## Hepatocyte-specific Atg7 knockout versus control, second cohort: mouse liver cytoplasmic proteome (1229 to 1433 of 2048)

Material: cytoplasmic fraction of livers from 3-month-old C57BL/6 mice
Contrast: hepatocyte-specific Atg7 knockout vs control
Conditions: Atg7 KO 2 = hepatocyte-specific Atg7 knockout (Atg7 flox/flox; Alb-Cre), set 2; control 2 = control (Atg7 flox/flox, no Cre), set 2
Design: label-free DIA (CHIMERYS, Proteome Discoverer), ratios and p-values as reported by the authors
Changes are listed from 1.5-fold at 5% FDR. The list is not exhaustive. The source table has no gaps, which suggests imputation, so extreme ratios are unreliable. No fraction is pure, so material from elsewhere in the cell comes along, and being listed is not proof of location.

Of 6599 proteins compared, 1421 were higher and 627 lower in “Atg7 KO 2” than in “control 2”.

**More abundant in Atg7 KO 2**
Tns3 Tensin-3 [Q5SSZ5]  3.1x, q=0.003
Dgkz Diacylglycerol kinase zeta [Q80UP3]  3.1x, q=0.0002
Nedd4l E3 ubiquitin-protein ligase NEDD4-like [Q8CFI0]  3.1x, q=0.002
Capn2 Calpain-2 catalytic subunit [O08529]  3.1x, q=1e-05
Abhd10 Palmitoyl-protein thioesterase ABHD10, mitochondrial [Q6PE15]  3.1x, q=0.007
Map4k4 Mitogen-activated protein kinase kinase kinase kinase 4 [P97820]  3.1x, q=0.001
Stbd1 Starch-binding domain-containing protein 1 [Q8C7E7]  3.1x, q=0.01
Tbk1 Serine/threonine-protein kinase TBK1 [Q9WUN2]  3.1x, q=0.003
Psme1 Proteasome activator complex subunit 1 [P97371]  3.1x, q=2e-05
Gpalpp1 GPALPP motifs-containing protein 1 [Q69ZC8]  3.1x, q=0.006
Nudt5 ADP-sugar pyrophosphatase [Q9JKX6]  3.1x, q=1e-06
Lemd2 LEM domain-containing protein 2 [Q6DVA0]  3.1x, q=0.0003
Vbp1 Prefoldin subunit 3 [P61759]  3.1x, q=7e-05
Igf2r Cation-independent mannose-6-phosphate receptor [Q07113]  3.1x, q=6e-05
Plekhm2 Pleckstrin homology domain-containing family M member 2 [Q80TQ5]  3x, q=0.007
Cp Ceruloplasmin [Q61147]  3x, q=4e-05
Dock2 Dedicator of cytokinesis protein 2 [Q8C3J5]  3x, q=0.008
Vps53 Vacuolar protein sorting-associated protein 53 homolog [Q8CCB4]  3x, q=0.0005
Pex11a Peroxisomal membrane protein 11A [Q9Z211]  3x, q=0.003
Wnk1 Serine/threonine-protein kinase WNK1 [P83741]  3x, q=4e-06
RtcA RNA 3'-terminal phosphate cyclase [Q9D7H3]  3x, q=2e-05
Scyl1 N-terminal kinase-like protein [Q9EQC5]  3x, q=2e-06
Bax Apoptosis regulator BAX [Q07813]  3x, q=3e-06
Tsc22d4 TSC22 domain family protein 4 [Q9EQN3]  3x, q=0.02
Ilrun Protein ILRUN [Q3TT38]  3x, q=0.04
Rcn1 Reticulocalbin-1 [Q05186]  3x, q=0.0006
Atl3 Atlastin-3 [Q91YH5]  3x, q=3e-07
Sdf4 45 kDa calcium-binding protein [Q61112]  3x, q=0.003
Lbp Lipopolysaccharide-binding protein [Q61805]  3x, q=0.03
Hpcal1 Hippocalcin-like protein 1 [P62748]  3x, q=0.0003
Elp2 Elongator complex protein 2 [Q91WG4]  3x, q=2e-05
Sppl2a Signal peptide peptidase-like 2A [Q9JJF9]  3x, q=0.0007
Nt5c 5'(3')-deoxyribonucleotidase, cytosolic type [Q9JM14]  3x, q=8e-07
Pacs1 Phosphofurin acidic cluster sorting protein 1 [Q8K212]  3x, q=0.05
Prmt5 Protein arginine N-methyltransferase 5 [Q8CIG8]  3x, q=2e-08
Chmp4b Charged multivesicular body protein 4b [Q9D8B3]  3x, q=0.0002
Yipf1 Protein YIPF1 [Q91VU1]  3x, q=0.02
Rint1 RAD50-interacting protein 1 [Q8BZ36]  3x, q=0.002
Anks1a Ankyrin repeat and SAM domain-containing protein 1A [P59672]  3x, q=0.0002
Armc6 Armadillo repeat-containing protein 6 [Q8BNU0]  3x, q=0.01
Crat Carnitine O-acetyltransferase [P47934]  3x, q=0.001
Alg11 GDP-Man:Man(3)GlcNAc(2)-PP-Dol alpha-1,2-mannosyltransferase [Q3TZM9]  2.9x, q=0.0001
Nfkb1 Nuclear factor NF-kappa-B p105 subunit [P25799]  2.9x, q=0.02
Oas2 2'-5'-oligoadenylate synthase 2 [E9Q9A9]  2.9x, q=0.006
Tbc1d15 TBC1 domain family member 15 [Q9CXF4]  2.9x, q=8e-07
Brat1 Integrator complex assembly factor BRAT1 [Q8C3R1]  2.9x, q=0.05
Zc3hav1 Zinc finger CCCH-type antiviral protein 1 [Q3UPF5]  2.9x, q=0.0001
Aak1 AP2-associated protein kinase 1 [Q3UHJ0]  2.9x, q=0.0002
Nup62 Nuclear pore glycoprotein p62 [Q63850]  2.9x, q=0.002
P3h1 Prolyl 3-hydroxylase 1 [Q3V1T4]  2.9x, q=0.01
Ubl7 Ubiquitin-like protein 7 [Q91W67]  2.9x, q=0.02
Cdc34 Ubiquitin-conjugating enzyme E2 R1 [Q8CFI2]  2.9x, q=0.003
Derl1 Derlin-1 [Q99J56]  2.9x, q=3e-07
Map7d1 MAP7 domain-containing protein 1 [A2AJI0]  2.9x, q=1e-05
Tle3 Transducin-like enhancer protein 3 [Q08122]  2.9x, q=0.04
Phactr4 Phosphatase and actin regulator 4 [Q501J7]  2.9x, q=0.0004
Cdk6 Cyclin-dependent kinase 6 [Q64261]  2.9x, q=2e-05
Wdr37 WD repeat-containing protein 37 [Q8CBE3]  2.9x, q=0.0006
Ccdc6 Coiled-coil domain-containing protein 6 [D3YZP9]  2.9x, q=0.005
Nrbf2 Nuclear receptor-binding factor 2 [Q8VCQ3]  2.9x, q=0.0009
Ptk2b Protein-tyrosine kinase 2-beta [Q9QVP9]  2.9x, q=0.003
Arfip1 Arfaptin-1 [G5E8V9]  2.8x, q=5e-07
Vim Vimentin [P20152]  2.8x, q=0.007
Pfkfb2 6-phosphofructo-2-kinase/fructose-2,6-bisphosphatase 2 [P70265]  2.8x, q=0.01
Pigu GPI-anchor transamidase component PIGU [Q8K358]  2.8x, q=1e-06
Hsd17b12 Very-long-chain 3-oxoacyl-CoA reductase [O70503]  2.8x, q=2e-06
Tbcd Tubulin-specific chaperone D [Q8BYA0]  2.8x, q=4e-07
Praf2 PRA1 family protein 2 [Q9JIG8]  2.8x, q=0.002
Smg9 Nonsense-mediated mRNA decay factor SMG9 [Q9DB90]  2.8x, q=0.002
Cyp20a1 Cytochrome P450 20A1 [Q8BKE6]  2.8x, q=0.0002
Naa30 N-alpha-acetyltransferase 30 [Q8CES0]  2.8x, q=5e-05
Cdipt CDP-diacylglycerol--inositol 3-phosphatidyltransferase [Q8VDP6]  2.8x, q=1e-06
Mesd LRP chaperone MESD [Q9ERE7]  2.8x, q=1e-05
Dctn6 Dynactin subunit 6 [Q9WUB4]  2.8x, q=0.04
Acot8 Acyl-coenzyme A thioesterase 8 [P58137]  2.8x, q=1e-05
Dym Dymeclin [Q8CHY3]  2.8x, q=0.02
Aldh1a7 Aldehyde dehydrogenase, cytosolic 1 [O35945]  2.8x, q=1e-06
Sec62 Translocation protein SEC62 [Q8BU14]  2.8x, q=5e-07
Txndc12 Thioredoxin domain-containing protein 12 [Q9CQU0]  2.8x, q=8e-07
Kdelr1 ER lumen protein-retaining receptor 1 [Q99JH8]  2.8x, q=4e-06
Alg5 Dolichyl-phosphate beta-glucosyltransferase [Q9DB25]  2.8x, q=2e-07
Git1 ARF GTPase-activating protein GIT1 [Q68FF6]  2.8x, q=0.002
C4bpa C4b-binding protein [P08607]  2.8x, q=0.004
Ppp1r2 Protein phosphatase inhibitor 2 [Q9DCL8]  2.8x, q=0.001
Cda Cytidine deaminase [P56389]  2.8x, q=0.03
H2-D1 H-2 class I histocompatibility antigen, D-B alpha chain [P01899]  2.8x, q=0.003
Chmp6 Charged multivesicular body protein 6 [P0C0A3]  2.8x, q=0.0001
Chid1 Chitinase domain-containing protein 1 [Q922Q9]  2.8x, q=3e-05
Brcc3 Lys-63-specific deubiquitinase BRCC36 [P46737]  2.8x, q=0.001
Kdsr 3-ketodihydrosphingosine reductase [Q6GV12]  2.7x, q=3e-06
Retreg3 Reticulophagy regulator 3 [Q9CQV4]  2.7x, q=2e-05
C1galt1 Glycoprotein-N-acetylgalactosamine 3-beta-galactosyltransferase 1 [Q9JJ06]  2.7x, q=3e-05
Parp14 Protein mono-ADP-ribosyltransferase PARP14 [Q2EMV9]  2.7x, q=0.001
Agfg1 Arf-GAP domain and FG repeat-containing protein 1 [Q8K2K6]  2.7x, q=0.0002
Psme2 Proteasome activator complex subunit 2 [P97372]  2.7x, q=4e-05
Aldh3b1 Aldehyde dehydrogenase family 3 member B1 [Q80VQ0]  2.7x, q=0.04
Dhrs7 Dehydrogenase/reductase SDR family member 7 [Q9CXR1]  2.7x, q=0.0005
Syap1 Synapse-associated protein 1 [Q9D5V6]  2.7x, q=9e-08
Sigmar1 Sigma non-opioid intracellular receptor 1 [O55242]  2.7x, q=2e-06
Rnf126 E3 ubiquitin-protein ligase RNF126 [Q91YL2]  2.7x, q=0.0007
Rhbdd1 Rhomboid-related protein 4 [Q8BHC7]  2.7x, q=3e-05
Camk2d Calcium/calmodulin-dependent protein kinase type II subunit delta [Q6PHZ2]  2.7x, q=0.001
Gcc2 GRIP and coiled-coil domain-containing protein 2 [Q8CHG3]  2.7x, q=0.0004
Cotl1 Coactosin-like protein [Q9CQI6]  2.7x, q=0.001
Pnpla7 Patatin-like phospholipase domain-containing protein 7 [A2AJ88]  2.7x, q=0.01
Tdrd7 Tudor domain-containing protein 7 [Q8K1H1]  2.7x, q=9e-06
Get4 Golgi to ER traffic protein 4 homolog [Q9D1H7]  2.7x, q=5e-07
Mgat1 Alpha-1,3-mannosyl-glycoprotein 2-beta-N-acetylglucosaminyltransferase [P27808]  2.7x, q=0.0001
Plin2 Perilipin-2 [P43883]  2.7x, q=0.04
Stat2 Signal transducer and activator of transcription 2 [Q9WVL2]  2.7x, q=0.001
Pon3 Serum paraoxonase/lactonase 3 [Q62087]  2.7x, q=2e-06
Rusf1 RUS family member 1 [Q91W34]  2.7x, q=0.001
Cdh1 Cadherin-1 [P09803]  2.7x, q=0.006
Vkorc1l1 Vitamin K epoxide reductase complex subunit 1-like protein 1 [Q6TEK5]  2.7x, q=6e-07
Dhx57 Putative ATP-dependent RNA helicase DHX57 [Q6P5D3]  2.7x, q=0.04
Acsl4 Long-chain-fatty-acid--CoA ligase 4 [Q9QUJ7]  2.7x, q=0.003
Tmem120a Transmembrane protein 120A [Q8C1E7]  2.7x, q=7e-05
Me1 NADP-dependent malic enzyme [P06801]  2.7x, q=0.006
Psmf1 Proteasome inhibitor PI31 subunit [Q8BHL8]  2.7x, q=2e-05
Shtn1 Shootin-1 [Q8K2Q9]  2.7x, q=3e-06
Ccdc43 Coiled-coil domain-containing protein 43 [Q9CR29]  2.7x, q=0.002
Cc2d1a Coiled-coil and C2 domain-containing protein 1A [Q8K1A6]  2.7x, q=0.002
Borcs5 BLOC-1-related complex subunit 5 [Q9D920]  2.7x, q=0.0004
Tpm4 Tropomyosin alpha-4 chain [Q6IRU2]  2.7x, q=0.02
Srsf4 Serine/arginine-rich splicing factor 4 [Q8VE97]  2.7x, q=0.0005
Mttp Microsomal triglyceride transfer protein large subunit [O08601]  2.7x, q=9e-07
Rbm14 RNA-binding protein 14 [Q8C2Q3]  2.6x, q=0.03
Umps Uridine 5'-monophosphate synthase [P13439]  2.6x, q=0.007
Mbl2 Mannose-binding protein C [P41317]  2.6x, q=0.01
Tbc1d17 TBC1 domain family member 17 [Q8BYH7]  2.6x, q=2e-07
Ugt1a9 UDP-glucuronosyltransferase 1A9 [Q62452]  2.6x, q=4e-06
Gars1 Glycine--tRNA ligase [Q9CZD3]  2.6x, q=1e-07
Gipc1 PDZ domain-containing protein GIPC1 [Q9Z0G0]  2.6x, q=0.01
Ranbp9 Ran-binding protein 9 [P69566]  2.6x, q=3e-06
Zmpste24 CAAX prenyl protease 1 homolog [Q80W54]  2.6x, q=1e-06
Agpat3 1-acyl-sn-glycerol-3-phosphate acyltransferase gamma [Q9D517]  2.6x, q=8e-06
Mboat7 Membrane-bound acylglycerophosphatidylinositol O-acyltransferase MBOAT7 [Q8CHK3]  2.6x, q=4e-07
Gstm5 Glutathione S-transferase Mu 5 [P48774]  2.6x, q=0.002
Plin3 Perilipin-3 [Q9DBG5]  2.6x, q=2e-05
Cdv3 Protein CDV3 [Q4VAA2]  2.6x, q=2e-05
Nubp2 Cytosolic Fe-S cluster assembly factor NUBP2 [Q9R061]  2.6x, q=7e-05
Herc4 Probable E3 ubiquitin-protein ligase HERC4 [Q6PAV2]  2.6x, q=3e-05
Lztfl1 Leucine zipper transcription factor-like protein 1 [Q9JHQ5]  2.6x, q=0.0007
Nsfl1c NSFL1 cofactor p47 [Q9CZ44]  2.6x, q=2e-07
Psmd5 26S proteasome non-ATPase regulatory subunit 5 [Q8BJY1]  2.6x, q=1e-06
Dync1li2 Cytoplasmic dynein 1 light intermediate chain 2 [Q6PDL0]  2.6x, q=0.0008
Ciao2a Cytosolic iron-sulfur assembly component 2A [Q9DCL2]  2.6x, q=2e-07
C1ra Complement C1r-A subcomponent [Q8CG16]  2.6x, q=0.002
Gucy1b1 Guanylate cyclase soluble subunit beta-1 [O54865]  2.6x, q=0.01
Isyna1 Inositol-3-phosphate synthase 1 [Q9JHU9]  2.6x, q=0.04
Tor1aip1 Torsin-1A-interacting protein 1 [Q921T2]  2.6x, q=0.0001
Fnbp1 Formin-binding protein 1 [Q80TY0]  2.6x, q=0.008
Acaca Acetyl-CoA carboxylase 1 [Q5SWU9]  2.6x, q=0.001
Ncf4 Neutrophil cytosol factor 4 [P97369]  2.6x, q=0.008
Lnpep Leucyl-cystinyl aminopeptidase [Q8C129]  2.6x, q=0.005
Ttc4 Tetratricopeptide repeat protein 4 [Q8R3H9]  2.6x, q=0.003
Qtrt1 Queuine tRNA-ribosyltransferase catalytic subunit 1 [Q9JMA2]  2.6x, q=0.03
Pigk GPI-anchor transamidase [Q9CXY9]  2.6x, q=6e-06
Slc27a4 Long-chain fatty acid transport protein 4 [Q91VE0]  2.6x, q=5e-07
Gpi Glucose-6-phosphate isomerase [P06745]  2.6x, q=0.0009
Rabep2 Rab GTPase-binding effector protein 2 [Q91WG2]  2.6x, q=0.008
Txn Thioredoxin [P10639]  2.6x, q=5e-08
Anapc2 Anaphase-promoting complex subunit 2 [Q8BZQ7]  2.6x, q=0.01
Smg8 Nonsense-mediated mRNA decay factor SMG8 [Q8VE18]  2.6x, q=0.0003
Clasp1 CLIP-associating protein 1 [Q80TV8]  2.6x, q=2e-05
Mettl16 RNA N(6)-adenosine-methyltransferase METTL16 [Q9CQG2]  2.6x, q=0.04
Igfbp4 Insulin-like growth factor-binding protein 4 [P47879]  2.6x, q=0.02
Tom1l2 TOM1-like protein 2 [Q5SRX1]  2.6x, q=4e-05
Tm9sf1 Transmembrane 9 superfamily member 1 [Q9DBU0]  2.6x, q=0.02
Pigt GPI-anchor transamidase component PIGT [Q8BXQ2]  2.6x, q=7e-06
Ptpn2 Tyrosine-protein phosphatase non-receptor type 2 [Q06180]  2.5x, q=0.001
Rigi Antiviral innate immune response receptor RIG-I [Q6Q899]  2.5x, q=0.001
Esd S-formylglutathione hydrolase [Q9R0P3]  2.5x, q=1e-09
Gmpr2 GMP reductase 2 [Q99L27]  2.5x, q=0.007
Cog3 Conserved oligomeric Golgi complex subunit 3 [Q8CI04]  2.5x, q=2e-05
Edem2 ER degradation-enhancing alpha-mannosidase-like protein 2 [Q8BJT9]  2.5x, q=0.0001
Pgp Glycerol-3-phosphate phosphatase [Q8CHP8]  2.5x, q=3e-06
Bag1 BAG family molecular chaperone regulator 1 [Q60739]  2.5x, q=7e-05
Aifm2 Ferroptosis suppressor protein 1 [Q8BUE4]  2.5x, q=0.0001
Ogfr Opioid growth factor receptor [Q99PG2]  2.5x, q=0.004
Arpin Arpin [Q9D0A3]  2.5x, q=0.002
Tdrp Testis development-related protein [Q8C5P7]  2.5x, q=0.01
Nt5c2 Cytosolic purine 5'-nucleotidase [Q3V1L4]  2.5x, q=0.002
Upp1 Uridine phosphorylase 1 [P52624]  2.5x, q=0.003
Mblac2 Acyl-coenzyme A thioesterase MBLAC2 [Q8BL86]  2.5x, q=0.003
Rpa3 Replication protein A 14 kDa subunit [Q9CQ71]  2.5x, q=0.01
Rabif Guanine nucleotide exchange factor MSS4 [Q91X96]  2.5x, q=0.009
Calu Calumenin [O35887]  2.5x, q=0.0002
Lgals3bp Galectin-3-binding protein [Q07797]  2.5x, q=7e-05
Tor1aip2 Torsin-1A-interacting protein 2 [Q8BYU6]  2.5x, q=1e-05
Ptpn12 Tyrosine-protein phosphatase non-receptor type 12 [P35831]  2.5x, q=0.006
Tigar Fructose-2,6-bisphosphatase TIGAR [Q8BZA9]  2.5x, q=7e-05

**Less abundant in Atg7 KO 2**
Ttc19 Tetratricopeptide repeat protein 19, mitochondrial [Q8CC21]  1.5x, q=0.05
Lrpprc Leucine-rich PPR motif-containing protein, mitochondrial [Q6PB66]  1.5x, q=0.0007
Urod Uroporphyrinogen decarboxylase [P70697]  1.5x, q=0.0002
Fkbp3 Peptidyl-prolyl cis-trans isomerase FKBP3 [Q62446]  1.5x, q=3e-05
Dis3l2 DIS3-like exonuclease 2 [Q8CI75]  1.5x, q=0.006
Rpl21 Large ribosomal subunit protein eL21 [O09167]  1.5x, q=0.001
Rpl10 Large ribosomal subunit protein uL16 [Q6ZWV3]  1.5x, q=2e-05
Sod1 Superoxide dismutase [Cu-Zn] [P08228]  1.5x, q=3e-05
Rpl15 Large ribosomal subunit protein eL15 [Q9CZM2]  1.5x, q=0.002
Cox4i1 Cytochrome c oxidase subunit 4 isoform 1, mitochondrial [P19783]  1.5x, q=0.02
Alg10b Dol-P-Glc:Glc(2)Man(9)GlcNAc(2)-PP-Dol alpha-1,2-glucosyltransferase [Q3UGP8]  1.5x, q=0.005
Top3b DNA topoisomerase 3-beta-1 [Q9Z321]  1.5x, q=0.01
Mtco2 Cytochrome c oxidase subunit 2 [P00405]  1.5x, q=0.01